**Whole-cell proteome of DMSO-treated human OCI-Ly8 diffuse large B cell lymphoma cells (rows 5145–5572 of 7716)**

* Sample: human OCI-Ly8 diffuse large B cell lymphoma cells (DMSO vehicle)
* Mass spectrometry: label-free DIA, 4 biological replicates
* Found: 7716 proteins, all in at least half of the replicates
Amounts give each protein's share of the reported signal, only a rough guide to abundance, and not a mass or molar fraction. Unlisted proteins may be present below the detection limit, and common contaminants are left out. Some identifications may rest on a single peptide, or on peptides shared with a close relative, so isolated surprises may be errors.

symbol	protein name	share (ppm)
ACOT8	Acyl-coenzyme A thioesterase 8	7
SNX4	Sorting nexin-4	7
LIPT2	Octanoyl-[acyl-carrier-protein]:protein N-octanoyltransferase LIPT2, mitochondrial	7
ECSIT	Evolutionarily conserved signaling intermediate in Toll pathway, mitochondrial	7
UBASH3B	Ubiquitin-associated and SH3 domain-containing protein B	7
CHIC2	Cysteine-rich hydrophobic domain-containing protein 2	7
STX10	Syntaxin-10	7
SLAIN2	SLAIN motif-containing protein 2	7
FOXJ3	Forkhead box protein J3	7
PGS1	CDP-diacylglycerol--glycerol-3-phosphate 3-phosphatidyltransferase, mitochondrial	7
CAMKMT	Calmodulin-lysine N-methyltransferase	7
NMNAT1	Nicotinamide/nicotinic acid mononucleotide adenylyltransferase 1	7
TMT1B	Thiol S-methyltransferase TMT1B	7
ANKH	Mineralization regulator ANKH	7
ZNF574	Zinc finger protein 574	7
MX1	Interferon-induced GTP-binding protein Mx1	7
SERINC3	Serine incorporator 3	7
CEP85	Centrosomal protein of 85 kDa	7
CEP135	Centrosomal protein of 135 kDa	6.9
DICER1	Endoribonuclease Dicer	6.9
HDDC3	Guanosine-3',5'-bis(diphosphate) 3'-pyrophosphohydrolase MESH1	6.9
CCNL1	Cyclin-L1	6.9
SLC25A25	Mitochondrial adenyl nucleotide antiporter SLC25A25	6.9
NEK3	Serine/threonine-protein kinase Nek3	6.9
SKA2	Spindle and kinetochore-associated protein 2	6.9
ANKRD11	Ankyrin repeat domain-containing protein 11	6.9
TAF12	Transcription initiation factor TFIID subunit 12	6.9
RNF144B	E3 ubiquitin-protein ligase RNF144B	6.9
TRIM4	E3 ubiquitin-protein ligase TRIM4	6.9
NSD1	Histone-lysine N-methyltransferase, H3 lysine-36 specific	6.9
ING1	Inhibitor of growth protein 1	6.9
DDA1	DET1- and DDB1-associated protein 1	6.9
AVEN	Cell death regulator Aven	6.9
KLHL7	Kelch-like protein 7	6.9
ARHGAP30	Rho GTPase-activating protein 30	6.9
OPA3	Optic atrophy 3 protein	6.9
VPS39	Vam6/Vps39-like protein	6.9
CACTIN	Splicing factor Cactin	6.9
CBX8	Chromobox protein homolog 8	6.9
DUS2	tRNA-dihydrouridine(20) synthase [NAD(P)+]-like	6.9
PDSS2	All trans-polyprenyl-diphosphate synthase PDSS2	6.9
SLC23A2	Solute carrier family 23 member 2	6.9
ATG2A	Autophagy-related protein 2 homolog A	6.8
CARMIL2	Capping protein, Arp2/3 and myosin-I linker protein 2	6.8
STIM2	Stromal interaction molecule 2	6.8
MILR1	Allergin-1	6.8
ARID3A	AT-rich interactive domain-containing protein 3A	6.8
IFT57	Intraflagellar transport protein 57 homolog	6.8
SLC66A2	Solute carrier family 66 member 2	6.8
CCNDBP1	Cyclin-D1-binding protein 1	6.8
RAB33A	Ras-related protein Rab-33A	6.8
PLBD2	Putative phospholipase B-like 2	6.8
TANGO6	Transport and Golgi organization protein 6 homolog	6.8
CENPB	Major centromere autoantigen B	6.8
MTHFSD	Methenyltetrahydrofolate synthase domain-containing protein	6.8
RECQL4	ATP-dependent DNA helicase Q4	6.8
MOCS2	Molybdopterin synthase catalytic subunit	6.8
GLE1	mRNA export factor GLE1	6.8
CD151	CD151 antigen	6.8
RMI1	RecQ-mediated genome instability protein 1	6.8
BBX	HMG box transcription factor BBX	6.8
TARBP2	RISC-loading complex subunit TARBP2	6.8
TMEM156	Transmembrane protein 156	6.8
POF1B	Protein POF1B	6.8
TRAF3IP3	TRAF3-interacting JNK-activating modulator	6.8
GAA	Lysosomal alpha-glucosidase	6.8
MYO1E	Unconventional myosin-Ie	6.8
ORMDL1	ORM1-like protein 1	6.8
GZF1	GDNF-inducible zinc finger protein 1	6.8
KAT5	Histone acetyltransferase KAT5	6.8
WWOX	WW domain-containing oxidoreductase	6.8
BABAM2	BRISC and BRCA1-A complex member 2	6.8
CTIF	CBP80/20-dependent translation initiation factor	6.8
UPF3A	Regulator of nonsense transcripts 3A	6.8
KIF3B	Kinesin-like protein KIF3B	6.8
TRMT13	tRNA:m(4)X modification enzyme TRM13 homolog	6.8
ANKS1A	Ankyrin repeat and SAM domain-containing protein 1A	6.7
GOLGA4	Golgin subfamily A member 4	6.7
TMED1	Transmembrane emp24 domain-containing protein 1	6.7
SMIM26	Small integral membrane protein 26	6.7
PRKD2	Serine/threonine-protein kinase D2	6.7
PIP4P1	Type 1 phosphatidylinositol 4,5-bisphosphate 4-phosphatase	6.7
GDPGP1	GDP-D-glucose phosphorylase 1	6.7
EIF2AK3	Eukaryotic translation initiation factor 2-alpha kinase 3	6.7
RAB11FIP1	Rab11 family-interacting protein 1	6.7
AGPAT3	1-acyl-sn-glycerol-3-phosphate acyltransferase gamma	6.7
KMT2C	Histone-lysine N-methyltransferase 2C	6.7
ZCCHC9	Zinc finger CCHC domain-containing protein 9	6.7
CARNMT1	Carnosine N-methyltransferase	6.7
CDCA2	Cell division cycle-associated protein 2	6.7
BACC1	BPTF-associated chromatin complex component 1	6.7
WASHC3	WASH complex subunit 3	6.7
BCL9L	B-cell CLL/lymphoma 9-like protein	6.7
RNF185	E3 ubiquitin-protein ligase RNF185	6.7
MGAT3	Beta-1,4-mannosyl-glycoprotein 4-beta-N-acetylglucosaminyltransferase	6.6
NAT1	Arylamine N-acetyltransferase 1	6.6
PUDP	Pseudouridine-5'-phosphatase	6.6
STK11IP	Serine/threonine-protein kinase 11-interacting protein	6.6
LRRC14	Leucine-rich repeat-containing protein 14	6.6
ARB2A	Cotranscriptional regulator ARB2A	6.6
UTRN	Utrophin	6.6
TOR1A	Torsin-1A	6.6
LRCH4	Leucine-rich repeat and calponin homology domain-containing protein 4	6.6
FBXO3	F-box only protein 3	6.6
ANK2	Ankyrin-2	6.6
SIN3B	Paired amphipathic helix protein Sin3b	6.6
VIPAS39	Spermatogenesis-defective protein 39 homolog	6.6
FAM234B	Protein FAM234B	6.6
BCKDK	Branched-chain alpha-ketoacid dehydrogenase kinase	6.5
POLE2	DNA polymerase epsilon subunit 2	6.5
CAMLG	Guided entry of tail-anchored proteins factor CAMLG	6.5
ICMT	Protein-S-isoprenylcysteine O-methyltransferase	6.5
PEX26	Peroxisome assembly protein 26	6.5
MIF4GD	MIF4G domain-containing protein	6.5
CLK2	Dual specificity protein kinase CLK2	6.5
ZFAND1	AN1-type zinc finger protein 1	6.5
ITPRID2	Protein ITPRID2	6.5
RABL2A/RABL2B	Rab-like protein 2A	6.5
RSRC1	Serine/Arginine-related protein 53	6.5
DNMT3A	DNA (cytosine-5)-methyltransferase 3A	6.5
DSCC1	Sister chromatid cohesion protein DCC1	6.5
SENP7	Sentrin-specific protease 7	6.5
FRRS1	Ferric-chelate reductase 1	6.5
SPRYD7	SPRY domain-containing protein 7	6.5
MAD2L2	Mitotic spindle assembly checkpoint protein MAD2B	6.5
ZNF143	Zinc finger protein 143	6.4
DMXL2	DmX-like protein 2	6.4
CALCOCO1	Calcium-binding and coiled-coil domain-containing protein 1	6.4
ATP13A3	Polyamine-transporting ATPase 13A3	6.4
MTCL2	Microtubule cross-linking factor 2	6.4
MACO1	Macoilin	6.4
PDZD8	PDZ domain-containing protein 8	6.4
SMAD3	Mothers against decapentaplegic homolog 3	6.4
PAAT	ATPase PAAT	6.4
EXOG	Nuclease EXOG, mitochondrial	6.4
GDE1	Glycerophosphodiester phosphodiesterase 1	6.4
ZKSCAN8	Zinc finger protein with KRAB and SCAN domains 8	6.4
PRICKLE3	Prickle planar cell polarity protein 3	6.4
TPPP	Tubulin polymerization-promoting protein	6.4
TPRG1L	Tumor protein p63-regulated gene 1-like protein	6.4
BRD7	Bromodomain-containing protein 7	6.4
H2BC14	Histone H2B type 1-M	6.4
TMEM53	Transmembrane protein 53	6.4
PTP4A1	Protein tyrosine phosphatase type IVA 1	6.4
KAT8	Histone acetyltransferase KAT8	6.4
HERPUD1	Homocysteine-responsive endoplasmic reticulum-resident ubiquitin-like domain member 1 protein	6.4
PRKG2	cGMP-dependent protein kinase 2	6.4
CENPM	Centromere protein M	6.4
RRN3	RNA polymerase I-specific transcription initiation factor RRN3	6.4
C11orf68	UPF0696 protein C11orf68	6.3
C18orf21	UPF0711 protein C18orf21	6.3
SLC39A9	Zinc transporter ZIP9	6.3
METTL8	tRNA N(3)-cytidine methyltransferase METTL8, mitochondrial	6.3
WDFY1	WD repeat and FYVE domain-containing protein 1	6.3
ISCA2	Iron-sulfur cluster assembly 2 homolog, mitochondrial	6.3
DPH1	2-(3-amino-3-carboxypropyl)histidine synthase subunit 1	6.3
PIP4K2C	Phosphatidylinositol 5-phosphate 4-kinase type-2 gamma	6.3
FADS3	Fatty acid desaturase 3	6.3
XRCC3	DNA repair protein XRCC3	6.3
UGT8	2-hydroxyacylsphingosine 1-beta-galactosyltransferase	6.3
YOD1	Ubiquitin thioesterase OTU1	6.3
ZCCHC10	Zinc finger CCHC domain-containing protein 10	6.3
MAP3K2	Mitogen-activated protein kinase kinase kinase 2	6.3
MED11	Mediator of RNA polymerase II transcription subunit 11	6.3
XIAP	E3 ubiquitin-protein ligase XIAP	6.3
TNFRSF10B	Tumor necrosis factor receptor superfamily member 10B	6.3
NEU1	Sialidase-1	6.3
GCHFR	GTP cyclohydrolase 1 feedback regulatory protein	6.2
PARG	Poly(ADP-ribose) glycohydrolase	6.2
ZNF771	Zinc finger protein 771	6.2
CCP110	Centriolar coiled-coil protein of 110 kDa	6.2
DUS4L	tRNA-dihydrouridine(20a/20b) synthase [NAD(P)+]-like	6.2
PSEN1	Presenilin-1	6.2
CGN	Cingulin	6.2
NBR1	Next to BRCA1 gene 1 protein	6.2
RGS14	Regulator of G-protein signaling 14	6.2
APAF1	Apoptotic protease-activating factor 1	6.2
SLC39A8	Metal cation symporter ZIP8	6.2
LDAF1	Lipid droplet assembly factor 1	6.2
GAMT	Guanidinoacetate N-methyltransferase	6.2
PNPLA2	Patatin-like phospholipase domain-containing protein 2	6.2
CEACAM1	Cell adhesion molecule CEACAM1	6.2
MARF1	Meiosis regulator and mRNA stability factor 1	6.2
KANSL2	KAT8 regulatory NSL complex subunit 2	6.2
GLB1	Beta-galactosidase	6.2
DOP1B	Protein DOP1B	6.1
PNKP	Bifunctional polynucleotide phosphatase/kinase	6.1
GPR89A/GPR89B	Golgi pH regulator A	6.1
OMA1	Metalloendopeptidase OMA1, mitochondrial	6.1
SMAD1	Mothers against decapentaplegic homolog 1	6.1
USP34	Ubiquitin carboxyl-terminal hydrolase 34	6.1
ACTR1B	Beta-centractin	6.1
FAM120B	Constitutive coactivator of peroxisome proliferator-activated receptor gamma	6.1
RAD54B	DNA repair and recombination protein RAD54B	6.1
AGTPBP1	Cytosolic carboxypeptidase 1	6.1
USP33	Ubiquitin carboxyl-terminal hydrolase 33	6.1
RPUSD4	Pseudouridylate synthase RPUSD4, mitochondrial	6.1
NSMAF	Protein FAN	6.1
CKS2	Cyclin-dependent kinases regulatory subunit 2	6.1
ARRDC1	Arrestin domain-containing protein 1	6.1
TOP3B	DNA topoisomerase 3-beta-1	6.1
KDELR2	ER lumen protein-retaining receptor 2	6.1
ZNF330	Zinc finger protein 330	6.1
C16orf87	UPF0547 protein C16orf87	6.1
ZRSR2	U2 small nuclear ribonucleoprotein auxiliary factor 35 kDa subunit-related protein 2	6
MCRS1	Microspherule protein 1	6
VPS72	Vacuolar protein sorting-associated protein 72 homolog	6
COX7C	Cytochrome c oxidase subunit 7C, mitochondrial	6
RASAL1	RasGAP-activating-like protein 1	6
FBXO28	F-box only protein 28	6
PARP16	Protein mono-ADP-ribosyltransferase PARP16	6
BAK1	Bcl-2 homologous antagonist/killer	6
SAP30L	Histone deacetylase complex subunit SAP30L	6
ADA2	Adenosine deaminase 2	6
CDCA3	Cell division cycle-associated protein 3	6
EHBP1	EH domain-binding protein 1	6
KIF14	Kinesin-like protein KIF14	6
PRMT9	Protein arginine N-methyltransferase 9	6
POLH	DNA polymerase eta	6
TTC7A	Tetratricopeptide repeat protein 7A	6
STK17A	Serine/threonine-protein kinase 17A	6
SRD5A3	Polyprenal reductase	6
RAB27A	Ras-related protein Rab-27A	6
ADCY9	Adenylate cyclase type 9	6
IL27RA	Interleukin-27 receptor subunit alpha	6
ZNF724	Zinc finger protein 724	6
UBR2	E3 ubiquitin-protein ligase UBR2	5.9
ASAP1	Arf-GAP with SH3 domain, ANK repeat and PH domain-containing protein 1	5.9
RBM47	RNA-binding protein 47	5.9
SELENOF	Selenoprotein F	5.9
ATAD5	ATPase family AAA domain-containing protein 5	5.9
UBTD2	Ubiquitin domain-containing protein 2	5.9
DNAAF2	Protein kintoun	5.9
CDC26	Anaphase-promoting complex subunit CDC26	5.9
AMDHD2	N-acetylglucosamine-6-phosphate deacetylase	5.9
ARHGEF12	Rho guanine nucleotide exchange factor 12	5.9
RBM15B	Putative RNA-binding protein 15B	5.9
SLC35A4	SLC35A4 upstream open reading frame protein	5.9
BLTP3A	Bridge-like lipid transfer protein family member 3A	5.9
ATG9A	Autophagy-related protein 9A	5.9
HERPUD2	Homocysteine-responsive endoplasmic reticulum-resident ubiquitin-like domain member 2 protein	5.9
ARL5A	ADP-ribosylation factor-like protein 5A	5.9
MEX3D	RNA-binding protein MEX3D	5.9
SMARCAL1	SWI/SNF-related matrix-associated actin-dependent regulator of chromatin subfamily A-like protein 1	5.9
SORBS3	Vinexin	5.9
TNIP2	TNFAIP3-interacting protein 2	5.9
CHKA	Choline kinase alpha	5.9
NT5DC3	5'-nucleotidase domain-containing protein 3	5.9
FRA10AC1	Protein FRA10AC1	5.9
ACTMAP	Actin maturation protease	5.9
RAD9A	Cell cycle checkpoint control protein RAD9A	5.8
SIRT2	NAD-dependent protein deacetylase sirtuin-2	5.8
ZNF687	Zinc finger protein 687	5.8
BRD9	Bromodomain-containing protein 9	5.8
CBR4	3-oxoacyl-[acyl-carrier-protein] reductase	5.8
BNIP3L	BCL2/adenovirus E1B 19 kDa protein-interacting protein 3-like	5.8
DENND4A	C-myc promoter-binding protein	5.8
PPP1R21	Protein phosphatase 1 regulatory subunit 21	5.8
AUH	Methylglutaconyl-CoA hydratase, mitochondrial	5.8
ZNF577	Zinc finger protein 577	5.8
OAS3	2'-5'-oligoadenylate synthase 3	5.8
PHF20L1	PHD finger protein 20-like protein 1	5.8
AFG2B	ATPase family gene 2 protein homolog B	5.8
CEP76	Centrosomal protein of 76 kDa	5.8
MPV17	Mitochondrial inner membrane protein Mpv17	5.8
BSDC1	BSD domain-containing protein 1	5.8
TSEN34	tRNA-splicing endonuclease subunit Sen34	5.8
CCNT2	Cyclin-T2	5.8
ARHGAP19	Rho GTPase-activating protein 19	5.8
SMIM8	Small integral membrane protein 8	5.8
HIRA	Protein HIRA	5.8
DNAJC30	DnaJ homolog subfamily C member 30, mitochondrial	5.8
RMDN3	Regulator of microtubule dynamics protein 3	5.8
CCNC	Cyclin-C	5.8
ABCA1	Phospholipid-transporting ATPase ABCA1	5.8
ADAM15	Disintegrin and metalloproteinase domain-containing protein 15	5.8
SCARB2	Lysosome membrane protein 2	5.8
DDB2	DNA damage-binding protein 2	5.8
GRPEL2	GrpE protein homolog 2, mitochondrial	5.8
ERCC1	DNA excision repair protein ERCC-1	5.8
POMP	Proteasome maturation protein	5.8
DENND11	DENN domain-containing protein 11	5.7
NIT1	Deaminated glutathione amidase	5.7
SSBP2	Single-stranded DNA-binding protein 2	5.7
APEX2	DNA-(apurinic or apyrimidinic site) endonuclease 2	5.7
CEP192	Centrosomal protein of 192 kDa	5.7
OIP5	Protein Mis18-beta	5.7
GET1	Guided entry of tail-anchored proteins factor 1	5.7
LRRC42	Leucine-rich repeat-containing protein 42	5.7
COQ8A	Atypical kinase COQ8A, mitochondrial	5.7
HPS3	BLOC-2 complex member HPS3	5.7
IFRD1	Interferon-related developmental regulator 1	5.7
ALG2	Alpha-1,3/1,6-mannosyltransferase ALG2	5.7
DMXL1	DmX-like protein 1	5.7
NKAP	NF-kappa-B-activating protein	5.7
FYN	Tyrosine-protein kinase Fyn	5.7
LZTFL1	Leucine zipper transcription factor-like protein 1	5.7
RWDD2B	RWD domain-containing protein 2B	5.7
MGAT4B	Alpha-1,3-mannosyl-glycoprotein 4-beta-N-acetylglucosaminyltransferase B	5.7
C9orf72	Guanine nucleotide exchange factor C9orf72	5.7
TSC1	Hamartin	5.7
ZMYM2	Zinc finger MYM-type protein 2	5.7
AIRIM	AFG2-interacting ribosome maturation factor	5.7
LIG4	DNA ligase 4	5.7
MFSD11	UNC93-like protein MFSD11	5.7
ZBTB40	Zinc finger and BTB domain-containing protein 40	5.7
TM7SF3	Transmembrane 7 superfamily member 3	5.7
KDM5C	Lysine-specific demethylase 5C	5.7
AMZ2	Archaemetzincin-2	5.7
PHC2	Polyhomeotic-like protein 2	5.7
SAC3D1	SAC3 domain-containing protein 1	5.7
FLVCR1	Choline/ethanolamine transporter FLVCR1	5.7
SBF1	Myotubularin-related protein 5	5.7
SIRT3	NAD-dependent protein deacetylase sirtuin-3, mitochondrial	5.6
PLSCR1	Phospholipid scramblase 1	5.6
UBE2F	NEDD8-conjugating enzyme UBE2F	5.6
RIMKLB	Beta-citrylglutamate synthase B	5.6
ZDHHC5	Palmitoyltransferase ZDHHC5	5.6
ISCU	Iron-sulfur cluster assembly enzyme ISCU	5.6
UBE2B	Ubiquitin-conjugating enzyme E2 B	5.6
TMEM35B	Transmembrane protein 35B	5.6
ABHD16A	Phosphatidylserine lipase ABHD16A	5.6
PIKFYVE	1-phosphatidylinositol 3-phosphate 5-kinase	5.6
TNRC6B	Trinucleotide repeat-containing gene 6B protein	5.6
HOMER1	Homer protein homolog 1	5.6
SGO2	Shugoshin 2	5.6
KDM4A	Lysine-specific demethylase 4A	5.6
PDRG1	p53 and DNA damage-regulated protein 1	5.6
NEK1	Serine/threonine-protein kinase Nek1	5.6
PHF2	Lysine-specific demethylase PHF2	5.5
DGKH	Diacylglycerol kinase eta	5.5
ASPM	Abnormal spindle-like microcephaly-associated protein	5.5
IRAK1	Interleukin-1 receptor-associated kinase 1	5.5
UBAC2	Ubiquitin-associated domain-containing protein 2	5.5
NF2	Merlin	5.5
JUNB	Transcription factor JunB	5.5
GPBP1	Vasculin	5.5
STX18	Syntaxin-18	5.5
SHARPIN	Sharpin	5.5
MCM10	Protein MCM10 homolog	5.5
RNF167	E3 ubiquitin-protein ligase RNF167	5.5
DENND10	DENN domain-containing protein 10	5.5
NUBPL	Iron-sulfur cluster transfer protein NUBPL	5.5
ELF2	ETS-related transcription factor Elf-2	5.5
DMAC2	Distal membrane-arm assembly complex protein 2	5.5
BIRC5	Baculoviral IAP repeat-containing protein 5	5.5
EPPK1	Epiplakin	5.5
DENND1C	DENN domain-containing protein 1C	5.5
SEC61G	Protein transport protein Sec61 subunit gamma	5.5
CEBPZOS	Protein CEBPZOS	5.5
ATAD2	ATPase family AAA domain-containing protein 2	5.5
ADCY7	Adenylate cyclase type 7	5.5
PTRHD1	Putative peptidyl-tRNA hydrolase PTRHD1	5.5
TMEM223	Transmembrane protein 223	5.5
PANK2	Pantothenate kinase 2, mitochondrial	5.4
PMS1	PMS1 protein homolog 1	5.4
CLK3	Dual specificity protein kinase CLK3	5.4
FBXO11	F-box only protein 11	5.4
BCL9	B-cell CLL/lymphoma 9 protein	5.4
SLC37A4	Glucose-6-phosphate exchanger SLC37A4	5.4
INO80B	INO80 complex subunit B	5.4
PPTC7	Protein phosphatase PTC7 homolog	5.4
PTRH1	Peptidyl-tRNA hydrolase	5.4
PARVG	Gamma-parvin	5.4
MAN1A2	Mannosyl-oligosaccharide 1,2-alpha-mannosidase IB	5.4
RSRC2	Arginine/serine-rich coiled-coil protein 2	5.4
HUS1	Checkpoint protein HUS1	5.4
TFDP3	Transcription factor Dp family member 3	5.4
PRNP	Major prion protein	5.4
CCDC167	Coiled-coil domain-containing protein 167	5.4
CRTAP	Cartilage-associated protein	5.4
UBN2	Ubinuclein-2	5.4
PACC1	Proton-activated chloride channel	5.4
NBEAL2	Neurobeachin-like protein 2	5.4
EFR3A	Protein EFR3 homolog A	5.4
TCF20	Transcription factor 20	5.4
STAT2	Signal transducer and activator of transcription 2	5.4
EPHX1	Epoxide hydrolase 1	5.4
TRAPPC9	Trafficking protein particle complex subunit 9	5.3
ACBD5	Acyl-CoA-binding domain-containing protein 5	5.3
DHX32	Putative pre-mRNA-splicing factor ATP-dependent RNA helicase DHX32	5.3
TCF4	Transcription factor 4	5.3
DTX2	Probable E3 ubiquitin-protein ligase DTX2	5.3
CRTC1	CREB-regulated transcription coactivator 1	5.3
SCLT1	Sodium channel and clathrin linker 1	5.3
GTPBP2	GTP-binding protein 2	5.3
GSE1	Genetic suppressor element 1	5.3
CACUL1	CDK2-associated and cullin domain-containing protein 1	5.3
BIN1	Myc box-dependent-interacting protein 1	5.3
PEX12	Peroxisome assembly protein 12	5.3
GNA11	Guanine nucleotide-binding protein subunit alpha-11	5.3
LLGL1	Lethal(2) giant larvae protein homolog 1	5.3
IPO13	Importin-13	5.3
PIGG	GPI ethanolamine phosphate transferase 2, catalytic subunit	5.3
HGFAC	Hepatocyte growth factor activator serine protease	5.3
TSR3	18S rRNA aminocarboxypropyltransferase	5.3
KYNU	Kynureninase	5.3
DDX11	ATP-dependent DNA helicase DDX11	5.3
SEL1L3	Protein sel-1 homolog 3	5.3
RFXAP	Regulatory factor X-associated protein	5.3
ITPRIP	Inositol 1,4,5-trisphosphate receptor-interacting protein	5.2
LIMK1	LIM domain kinase 1	5.2
BIRC2	Baculoviral IAP repeat-containing protein 2	5.2
NT5C	5'(3')-deoxyribonucleotidase, cytosolic type	5.2
MBD1	Methyl-CpG-binding domain protein 1	5.2
TRIP4	Activating signal cointegrator 1	5.2
WDR44	WD repeat-containing protein 44	5.2
RNF138	E3 ubiquitin-protein ligase RNF138	5.2
MLLT11	Protein AF1q	5.2
LDB1	LIM domain-binding protein 1	5.2
PHF19	PHD finger protein 19	5.2
C19orf47	Uncharacterized protein C19orf47	5.2
ZNF267	Zinc finger protein 267	5.2
TMX4	Thioredoxin-related transmembrane protein 4	5.2
MTERF4	Transcription termination factor 4, mitochondrial	5.2
SASS6	Spindle assembly abnormal protein 6 homolog	5.2
R3HDM1	R3H domain-containing protein 1	5.2
MTG2	Mitochondrial ribosome-associated GTPase 2	5.2
RAD17	Cell cycle checkpoint protein RAD17	5.2
CENATAC	Centrosomal AT-AC splicing factor	5.2
CENPI	Centromere protein I	5.2
CLCN6	H(+)/Cl(-) exchange transporter 6	5.2
CBX4	E3 SUMO-protein ligase CBX4	5.2
ITGB1BP1	Integrin beta-1-binding protein 1	5.2
FGFR1OP2	FGFR1 oncogene partner 2	5.1
CENPA	Histone H3-like centromeric protein A	5.1
TRAF3	TNF receptor-associated factor 3	5.1
GON4L	GON-4-like protein	5.1